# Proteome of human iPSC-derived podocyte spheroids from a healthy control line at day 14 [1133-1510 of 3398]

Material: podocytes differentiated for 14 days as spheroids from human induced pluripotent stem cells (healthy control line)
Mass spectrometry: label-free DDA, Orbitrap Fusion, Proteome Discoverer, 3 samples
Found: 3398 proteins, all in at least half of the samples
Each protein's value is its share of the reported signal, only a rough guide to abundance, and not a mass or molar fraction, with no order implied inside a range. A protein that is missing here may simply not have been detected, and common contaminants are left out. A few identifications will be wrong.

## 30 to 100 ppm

| gene | protein name |
| --- | --- |
| AASS | Alpha-aminoadipic semialdehyde synthase, mitochondrial |
| ACOT13 | Acyl-coenzyme A thioesterase 13 |
| ACP2 | Lysosomal acid phosphatase |
| ADK | Adenosine kinase |
| ADSL | Adenylosuccinate lyase |
| AFDN | Afadin |
| AFG3L2 | Mitochondrial inner membrane m-AAA protease component AFG3L2 |
| AGK | Acylglycerol kinase, mitochondrial |
| AGPS | Alkyldihydroxyacetonephosphate synthase, peroxisomal |
| AHSA1 | Activator of 90 kDa heat shock protein ATPase homolog 1 |
| AK1 | Adenylate kinase isoenzyme 1 |
| AKR7A2 | Aflatoxin B1 aldehyde reductase member 2 |
| ALDH16A1 | Aldehyde dehydrogenase family 16 member A1 |
| ALDH3A2 | Aldehyde dehydrogenase family 3 member A2 |
| AP1B1 | AP-1 complex subunit beta-1 |
| AP1G1 | AP-1 complex subunit gamma-1 |
| AP2A1 | AP-2 complex subunit alpha-1 |
| AP2A2 | AP-2 complex subunit alpha-2 |
| AP2M1 | AP-2 complex subunit mu |
| AP3B1 | AP-3 complex subunit beta-1 |
| ARF5 | ADP-ribosylation factor 5 |
| ARMCX3 | Armadillo repeat-containing X-linked protein 3 |
| ARPC4 | Actin-related protein 2/3 complex subunit 4 |
| ARPC5 | Actin-related protein 2/3 complex subunit 5 |
| ATAD3A | ATPase family AAA domain-containing protein 3A |
| ATOX1 | Copper transport protein ATOX1 |
| ATP5MK | ATP synthase F(0) complex subunit k, mitochondrial |
| ATXN10 | Ataxin-10 |
| ATXN2L | Ataxin-2-like protein |
| BAG6 | Large proline-rich protein BAG6 |
| BASP1 | Brain acid soluble protein 1 |
| BCAS2 | Pre-mRNA-splicing factor SPF27 |
| BCCIP | BRCA2 and CDKN1A-interacting protein |
| BCKDHA | 2-oxoisovalerate dehydrogenase subunit alpha, mitochondrial |
| BLMH | Bleomycin hydrolase |
| BLVRA | Biliverdin reductase A |
| BLVRB | Flavin reductase (NADPH) |
| BTF3 | Transcription factor BTF3 |
| BTF3L4 | Transcription factor BTF3 homolog 4 |
| CAMK2D | Calcium/calmodulin-dependent protein kinase type II subunit delta |
| CARHSP1 | Calcium-regulated heat-stable protein 1 |
| CARM1 | Histone-arginine methyltransferase CARM1 |
| CD276 | CD276 antigen |
| CD2BP2 | CD2 antigen cytoplasmic tail-binding protein 2 |
| CDC37 | Hsp90 co-chaperone Cdc37 |
| CDK11B | Cyclin-dependent kinase 11B |
| CDV3 | Protein CDV3 homolog |
| CHERP | Calcium homeostasis endoplasmic reticulum protein |
| CLU | Clusterin |
| CMPK1 | UMP-CMP kinase |
| CNPY3 | Protein canopy homolog 3 |
| COL18A1 | Collagen alpha-1(XVIII) chain |
| COPG1 | Coatomer subunit gamma-1 |
| COPS3 | COP9 signalosome complex subunit 3 |
| CPD | Carboxypeptidase D |
| CPOX | Oxygen-dependent coproporphyrinogen-III oxidase, mitochondrial |
| CPSF3 | Cleavage and polyadenylation specificity factor subunit 3 |
| CRB2 | Protein crumbs homolog 2 |
| CRK | Adapter molecule crk |
| CSK | Tyrosine-protein kinase CSK |
| CSNK2A2 | Casein kinase II subunit alpha' |
| CSTF1 | Cleavage stimulation factor subunit 1 |
| CTSZ | Cathepsin Z |
| CUTA | Protein CutA |
| CYFIP1 | Cytoplasmic FMR1-interacting protein 1 |
| CYP26A1 | Cytochrome P450 26A1 |
| CYP2S1 | Cytochrome P450 2S1 |
| CYRIB | CYFIP-related Rac1 interactor B |
| CZIB | CXXC motif containing zinc binding protein |
| DAP3 | Small ribosomal subunit protein mS29 |
| DAZAP1 | DAZ-associated protein 1 |
| DBNL | Drebrin-like protein |
| DCAF7 | DDB1- and CUL4-associated factor 7 |
| DCXR | L-xylulose reductase |
| DDT | D-dopachrome decarboxylase |
| DENR | Density-regulated protein |
| DHFR | Dihydrofolate reductase |
| DHRS3 | Short-chain dehydrogenase/reductase 3 |
| DHX30 | ATP-dependent RNA helicase DHX30 |
| DIS3 | Exosome complex exonuclease RRP44 |
| DNAJA2 | DnaJ homolog subfamily A member 2 |
| DNAJC7 | DnaJ homolog subfamily C member 7 |
| DNM2 | Dynamin-2 |
| DNMT1 | DNA (cytosine-5)-methyltransferase 1 |
| DNMT3A | DNA (cytosine-5)-methyltransferase 3A |
| DPY30 | Protein dpy-30 homolog |
| DUSP3 | Dual specificity protein phosphatase 3 |
| DYNC1LI2 | Cytoplasmic dynein 1 light intermediate chain 2 |
| DYNLRB1 | Dynein light chain roadblock-type 1 |
| ECI2 | Enoyl-CoA delta isomerase 2 |
| ECPAS | Proteasome adapter and scaffold protein ECM29 |
| EDC4 | Enhancer of mRNA-decapping protein 4 |
| EHD1 | EH domain-containing protein 1 |
| EIF2A | Eukaryotic translation initiation factor 2A |
| EIF2S2 | Eukaryotic translation initiation factor 2 subunit 2 |
| EIF3J | Eukaryotic translation initiation factor 3 subunit J |
| EIF3K | Eukaryotic translation initiation factor 3 subunit K |
| EIF3M | Eukaryotic translation initiation factor 3 subunit M |
| ELMOD2 | ELMO domain-containing protein 2 |
| EMC1 | ER membrane protein complex subunit 1 |
| EMD | Emerin |
| ENO3 | Beta-enolase |
| ENTPD3 | Ectonucleoside triphosphate diphosphohydrolase 3 |
| EPM2AIP1 | EPM2A-interacting protein 1 |
| ERAP1 | Endoplasmic reticulum aminopeptidase 1 |
| EXOSC2 | Exosome complex component RRP4 |
| FDFT1 | Squalene synthase |
| FDXR | NADPH:adrenodoxin oxidoreductase, mitochondrial |
| FIP1L1 | Pre-mRNA 3'-end-processing factor FIP1 |
| FKBP1A | Peptidyl-prolyl cis-trans isomerase FKBP1A |
| FKBP9 | Peptidyl-prolyl cis-trans isomerase FKBP9 |
| FLOT2 | Flotillin-2 |
| FTL | Ferritin light chain |
| FTSJ3 | pre-rRNA 2'-O-ribose RNA methyltransferase FTSJ3 |
| GCDH | Glutaryl-CoA dehydrogenase, mitochondrial |
| GGCT | Gamma-glutamylcyclotransferase |
| GLRX5 | Glutaredoxin-related protein 5, mitochondrial |
| GLYR1 | Cytokine-like nuclear factor N-PAC |
| GMFB | Glia maturation factor beta |
| GMPPB | Mannose-1-phosphate guanylyltransferase catalytic subunit beta |
| GNG2 | Guanine nucleotide-binding protein G(I)/G(S)/G(O) subunit gamma-2 |
| GNL1 | Guanine nucleotide-binding protein-like 1 |
| GOLGA2 | Golgin subfamily A member 2 |
| GPC6 | Glypican-6 |
| GPSM1 | G-protein-signaling modulator 1 |
| GPX1 | Glutathione peroxidase 1 |
| GRB2 | Growth factor receptor-bound protein 2 |
| GRPEL1 | GrpE protein homolog 1, mitochondrial |
| GSTM3 | Glutathione S-transferase Mu 3 |
| H3C15 | Histone H3.2 |
| H6PD | GDH/6PGL endoplasmic bifunctional protein |
| HAT1 | Histone acetyltransferase type B catalytic subunit |
| HDAC6 | Protein deacetylase HDAC6 |
| HDGFL2 | Hepatoma-derived growth factor-related protein 2 |
| HEBP2 | Heme-binding protein 2 |
| HIBADH | 3-hydroxyisobutyrate dehydrogenase, mitochondrial |
| HIBCH | 3-hydroxyisobutyryl-CoA hydrolase, mitochondrial |
| HINT2 | Adenosine 5'-monophosphoramidase HINT2 |
| HM13 | Signal peptide peptidase |
| HMGA2 | High mobility group protein HMGI-C |
| HMGCS1 | Hydroxymethylglutaryl-CoA synthase, cytoplasmic |
| HNRNPLL | Heterogeneous nuclear ribonucleoprotein L-like |
| HSD17B12 | Very-long-chain 3-oxoacyl-CoA reductase |
| HSP90AB4P | Putative heat shock protein HSP 90-beta 4 |
| IDI1 | Isopentenyl-diphosphate Delta-isomerase 1 |
| IKBIP | Inhibitor of nuclear factor kappa-B kinase-interacting protein |
| IPO4 | Importin-4 |
| JPT1 | Jupiter microtubule associated homolog 1 |
| JPT2 | Jupiter microtubule associated homolog 2 |
| KLC1 | Kinesin light chain 1 |
| KPNA3 | Importin subunit alpha-4 |
| LAMC1 | Laminin subunit gamma-1 |
| LANCL1 | Glutathione S-transferase LANCL1 |
| LETM1 | Mitochondrial proton/calcium exchanger protein |
| LGALS1 | Galectin-1 |
| LIMA1 | LIM domain and actin-binding protein 1 |
| LIN28B | Protein lin-28 homolog B |
| LLGL1 | Lethal(2) giant larvae protein homolog 1 |
| LMNA | Prelamin-A/C |
| LRPAP1 | Alpha-2-macroglobulin receptor-associated protein |
| LRRC40 | Leucine-rich repeat-containing protein 40 |
| LSM2 | U6 snRNA-associated Sm-like protein LSm2 |
| LSM4 | U6 snRNA-associated Sm-like protein LSm4 |
| LSM8 | U6 snRNA-associated Sm-like protein LSm8 |
| LUC7L2 | Putative RNA-binding protein Luc7-like 2 |
| LYPLA1 | Acyl-protein thioesterase 1 |
| LYPLA2 | Acyl-protein thioesterase 2 |
| LYRM7 | Complex III assembly factor LYRM7 |
| MACF1 | Microtubule-actin cross-linking factor 1, isoforms 1/2/3/4/5 |
| MAN2B1 | Lysosomal alpha-mannosidase |
| MAP2K2 | Dual specificity mitogen-activated protein kinase kinase 2 |
| MAP2K6 | Dual specificity mitogen-activated protein kinase kinase 6 |
| MAPK3 | Mitogen-activated protein kinase 3 |
| MDN1 | Midasin |
| MMUT | Methylmalonyl-CoA mutase, mitochondrial |
| MOV10 | Helicase MOV-10 |
| MRE11 | Double-strand break repair protein MRE11 |
| MRPL1 | Large ribosomal subunit protein uL1m |
| MRPL12 | Large ribosomal subunit protein bL12m |
| MRPS22 | Small ribosomal subunit protein mS22 |
| MRPS23 | Small ribosomal subunit protein mS23 |
| MTA2 | Metastasis-associated protein MTA2 |
| MTAP | S-methyl-5'-thioadenosine phosphorylase |
| MVD | Diphosphomevalonate decarboxylase |
| MYG1 | MYG1 exonuclease |
| MYL9 | Myosin regulatory light polypeptide 9 |
| NAA15 | N-alpha-acetyltransferase 15, NatA auxiliary subunit |
| NAE1 | NEDD8-activating enzyme E1 regulatory subunit |
| NAGA | Alpha-N-acetylgalactosaminidase |
| NAGK | N-acetyl-D-glucosamine kinase |
| NANS | N-acetylneuraminate-9-phosphate synthase |
| NAT10 | RNA cytidine acetyltransferase |
| NCAPD2 | Condensin complex subunit 1 |
| NCAPG | Condensin complex subunit 3 |
| NCSTN | Nicastrin |
| NDUFA10 | NADH dehydrogenase [ubiquinone] 1 alpha subcomplex subunit 10, mitochondrial |
| NDUFA13 | NADH dehydrogenase [ubiquinone] 1 alpha subcomplex subunit 13 |
| NDUFA4 | Cytochrome c oxidase subunit NDUFA4 |
| NDUFA5 | NADH dehydrogenase [ubiquinone] 1 alpha subcomplex subunit 5 |
| NDUFA8 | NADH dehydrogenase [ubiquinone] 1 alpha subcomplex subunit 8 |
| NDUFAB1 | Acyl carrier protein, mitochondrial |
| NDUFB1 | NADH dehydrogenase [ubiquinone] 1 beta subcomplex subunit 1 |
| NDUFS5 | NADH dehydrogenase [ubiquinone] iron-sulfur protein 5 |
| NDUFS8 | NADH dehydrogenase [ubiquinone] iron-sulfur protein 8, mitochondrial |
| NECTIN2 | Nectin-2 |
| NEDD8 | Ubiquitin-like protein NEDD8 |
| NFYC | Nuclear transcription factor Y subunit gamma |
| NIPBL | Nipped-B-like protein |
| NLN | Neurolysin, mitochondrial |
| NOP2 | 28S rRNA (cytosine(4447)-C(5))-methyltransferase |
| NPC2 | NPC intracellular cholesterol transporter 2 |
| NPTN | Neuroplastin |
| NSDHL | Sterol-4-alpha-carboxylate 3-dehydrogenase, decarboxylating |
| NSUN2 | RNA cytosine C(5)-methyltransferase NSUN2 |
| NT5DC2 | 5'-nucleotidase domain-containing protein 2 |
| NUP214 | Nuclear pore complex protein Nup214 |
| NUP43 | Nucleoporin Nup43 |
| NUP98 | Nuclear pore complex protein Nup98-Nup96 |
| NXF1 | Nuclear RNA export factor 1 |
| NXN | Nucleoredoxin |
| OAT | Ornithine aminotransferase, mitochondrial |
| OXSR1 | Serine/threonine-protein kinase OSR1 |
| P3H4 | Endoplasmic reticulum protein SC65 |
| PACSIN2 | Protein kinase C and casein kinase substrate in neurons protein 2 |
| PAIP1 | Polyadenylate-binding protein-interacting protein 1 |
| PBDC1 | Protein PBDC1 |
| PBRM1 | Protein polybromo-1 |
| PC | Pyruvate carboxylase, mitochondrial |
| PDCD10 | Programmed cell death protein 10 |
| PDCD11 | Protein RRP5 homolog |
| PDCD6 | Programmed cell death protein 6 |
| PES1 | Pescadillo homolog |
| PFDN1 | Prefoldin subunit 1 |
| PFDN5 | Prefoldin subunit 5 |
| PFDN6 | Prefoldin subunit 6 |
| PFKP | ATP-dependent 6-phosphofructokinase, platelet type |
| PGM3 | Phosphoacetylglucosamine mutase |
| PHF5A | PHD finger-like domain-containing protein 5A |
| PIR | Pirin |
| PITPNB | Phosphatidylinositol transfer protein beta isoform |
| PLCD1 | 1-phosphatidylinositol 4,5-bisphosphate phosphodiesterase delta-1 |
| PLOD2 | Procollagen-lysine,2-oxoglutarate 5-dioxygenase 2 |
| PLPBP | Pyridoxal phosphate homeostasis protein |
| PMPCB | Mitochondrial-processing peptidase subunit beta |
| PNP | Purine nucleoside phosphorylase |
| POGLUT3 | Protein O-glucosyltransferase 3 |
| POGZ | Pogo transposable element with ZNF domain |
| POLD1 | DNA polymerase delta catalytic subunit |
| POLDIP3 | Polymerase delta-interacting protein 3 |
| POLR2A | DNA-directed RNA polymerase II subunit RPB1 |
| POLR2E | DNA-directed RNA polymerases I, II, and III subunit RPABC1 |
| POLR2H | DNA-directed RNA polymerases I, II, and III subunit RPABC3 |
| PON2 | Serum paraoxonase/arylesterase 2 |
| PPA2 | Inorganic pyrophosphatase 2, mitochondrial |
| PPAT | Amidophosphoribosyltransferase |
| PPIH | Peptidyl-prolyl cis-trans isomerase H |
| PPP1CB | Serine/threonine-protein phosphatase PP1-beta catalytic subunit |
| PPP2R5D | Serine/threonine-protein phosphatase 2A 56 kDa regulatory subunit delta isoform |
| PPT1 | Palmitoyl-protein thioesterase 1 |
| PRKAR2A | cAMP-dependent protein kinase type II-alpha regulatory subunit |
| PRP4K | Serine/threonine-protein kinase PRP4 homolog |
| PRPF40A | Pre-mRNA-processing factor 40 homolog A |
| PRPS1 | Ribose-phosphate pyrophosphokinase 1 |
| PRPSAP2 | Phosphoribosyl pyrophosphate synthase-associated protein 2 |
| PSMB7 | Proteasome subunit beta type-7 |
| PTBP2 | Polypyrimidine tract-binding protein 2 |
| PTGR1 | Prostaglandin reductase 1 |
| PXDN | Peroxidasin homolog |
| PYCR1 | Pyrroline-5-carboxylate reductase 1, mitochondrial |
| QDPR | Dihydropteridine reductase |
| QKI | KH domain-containing RNA-binding protein QKI |
| RAB10 | Ras-related protein Rab-10 |
| RAB18 | Ras-related protein Rab-18 |
| RAB1B | Ras-related protein Rab-1B |
| RAB2A | Ras-related protein Rab-2A |
| RAB5C | Ras-related protein Rab-5C |
| RAB6A | Ras-related protein Rab-6A |
| RAD21 | Double-strand-break repair protein rad21 homolog |
| RANBP3 | Ran-binding protein 3 |
| RAP1B | Ras-related protein Rap-1b |
| RBFOX2 | RNA binding protein fox-1 homolog 2 |
| RBM10 | RNA-binding protein 10 |
| RBM12B | RNA-binding protein 12B |
| RBM4 | RNA-binding protein 4 |
| RDX | Radixin |
| RHOA | Transforming protein RhoA |
| RPA2 | Replication protein A 32 kDa subunit |
| RPL29 | Large ribosomal subunit protein eL29 |
| RPRD1A | Regulation of nuclear pre-mRNA domain-containing protein 1A |
| RPS15 | Small ribosomal subunit protein uS19 |
| RPS27 | Small ribosomal subunit protein eS27 |
| RPS27L | Ribosomal protein eS27-like |
| S100A13 | Protein S100-A13 |
| SAR1A | Small COPII coat GTPase SAR1A |
| SARS2 | Serine--tRNA ligase, mitochondrial |
| SBDS | Ribosome maturation protein SBDS |
| SCFD1 | Sec1 family domain-containing protein 1 |
| SDCBP | Syntenin-1 |
| SEC13 | Protein SEC13 homolog |
| SEC24C | Protein transport protein Sec24C |
| SEC61A1 | Protein transport protein Sec61 subunit alpha isoform 1 |
| SEC61B | Protein transport protein Sec61 subunit beta |
| SELENOH | Selenoprotein H |
| SEPTIN10 | Septin-10 |
| SF3B4 | Splicing factor 3B subunit 4 |
| SF3B6 | Splicing factor 3B subunit 6 |
| SKIC8 | Superkiller complex protein 8 |
| SLC16A1 | Monocarboxylate transporter 1 |
| SLC1A5 | Neutral amino acid transporter B(0) |
| SMAD2 | Mothers against decapentaplegic homolog 2 |
| SMARCB1 | SWI/SNF-related matrix-associated actin-dependent regulator of chromatin subfamily B member 1 |
| SNRPA | U1 small nuclear ribonucleoprotein A |
| SNX6 | Sorting nexin-6 |
| SPCS2 | Signal peptidase complex subunit 2 |
| SPCS3 | Signal peptidase complex subunit 3 |
| SPIN1 | Spindlin-1 |
| SRP72 | Signal recognition particle subunit SRP72 |
| SRSF11 | Serine/arginine-rich splicing factor 11 |
| SRSF5 | Serine/arginine-rich splicing factor 5 |
| STAT1 | Signal transducer and activator of transcription 1-alpha/beta |
| STRA6 | Receptor for retinol uptake STRA6 |
| STT3B | Dolichyl-diphosphooligosaccharide--protein glycosyltransferase subunit STT3B |
| SUCLG2 | Succinate--CoA ligase [GDP-forming] subunit beta, mitochondrial |
| SUGP2 | SURP and G-patch domain-containing protein 2 |
| SUGT1 | Protein SGT1 homolog |
| SULT1A1 | Sulfotransferase 1A1 |
| SUMF2 | Inactive C-alpha-formylglycine-generating enzyme 2 |
| SUN2 | SUN domain-containing protein 2 |
| SUPT5H | Transcription elongation factor SPT5 |
| SUPT6H | Transcription elongation factor SPT6 |
| SURF4 | Surfeit locus protein 4 |
| SYMPK | Symplekin |
| SYNE2 | Nesprin-2 |
| TBCD | Tubulin-specific chaperone D |
| TES | Testin |
| TEX10 | Testis-expressed protein 10 |
| THYN1 | Thymocyte nuclear protein 1 |
| TIA1 | Cytotoxic granule associated RNA binding protein TIA1 |
| TM9SF3 | Transmembrane 9 superfamily member 3 |
| TM9SF4 | Transmembrane 9 superfamily member 4 |
| TMED2 | Transmembrane emp24 domain-containing protein 2 |
| TMEM263 | Transmembrane protein 263 |
| TMEM33 | Transmembrane protein 33 |
| TMT1A | Thiol S-methyltransferase TMT1A |
| TMX4 | Thioredoxin-related transmembrane protein 4 |
| TNS3 | Tensin-3 |
| TOMM22 | Mitochondrial import receptor subunit TOM22 homolog |
| TPD52L2 | Tumor protein D54 |
| TSFM | Elongation factor Ts, mitochondrial |
| TUBB3 | Tubulin beta-3 chain |
| TUBG1 | Tubulin gamma-1 chain |
| TWF1 | Twinfilin-1 |
| TWF2 | Twinfilin-2 |
| TXNDC17 | Thioredoxin domain-containing protein 17 |
| UBA3 | NEDD8-activating enzyme E1 catalytic subunit |
| UBE2M | NEDD8-conjugating enzyme Ubc12 |
| UBE2V2 | Ubiquitin-conjugating enzyme E2 variant 2 |
| UBLCP1 | Ubiquitin-like domain-containing CTD phosphatase 1 |
| UBXN1 | UBX domain-containing protein 1 |
| UCHL5 | Ubiquitin carboxyl-terminal hydrolase isozyme L5 |
| UQCRB | Cytochrome b-c1 complex subunit 7 |
| USP10 | Ubiquitin carboxyl-terminal hydrolase 10 |
| USP39 | Ubiquitin carboxyl-terminal hydrolase 39 |
| UTRN | Utrophin |
| VAPB | Vesicle-associated membrane protein-associated protein B/C |
| VPS29 | Vacuolar protein sorting-associated protein 29 |
| VPS4B | Vacuolar protein sorting-associated protein 4B |
| VPS50 | Syndetin |
| VTA1 | Vacuolar protein sorting-associated protein VTA1 homolog |
| WDR77 | Methylosome protein WDR77 |
| WDR82 | WD repeat-containing protein 82 |
| XPO5 | Exportin-5 |
| XPO7 | Exportin-7 |
| XRCC1 | DNA repair protein XRCC1 |
| YAP1 | Transcriptional coactivator YAP1 |
| YARS2 | Tyrosine--tRNA ligase, mitochondrial |
| ZCCHC3 | Zinc finger CCHC domain-containing protein 3 |
| ZNF638 | Zinc finger protein 638 |